## Caspase-3 (casp3a) in Danio rerio

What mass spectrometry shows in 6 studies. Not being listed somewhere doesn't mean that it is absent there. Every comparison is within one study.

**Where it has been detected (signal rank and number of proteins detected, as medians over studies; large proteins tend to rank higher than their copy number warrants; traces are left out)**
• larva [#1700 of 6000 (1 study)]
• endothelial cells [#970 of 2000 (1 study)]
• atrium [#2000 of 5300 (1 study)]
• sperm [#2100 of 4700 (1 study)]
• ventricle [#2200 of 5000 (1 study)]
• larval trunk [#2600 of 5700 (1 study)]
• PAC2 cells [#3500 of 6400 (1 study)]

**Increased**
• zebrafish PAC2 embryonic cell line cultured cells | day 28 (late stationary phase) vs day 4 (early exponential phase) | 1.8-fold (n=3)
• zebrafish PAC2 embryonic cell line cultured cells | day 18 (early stationary phase) vs day 7 (mid-exponential phase) | 1.8-fold (n=3)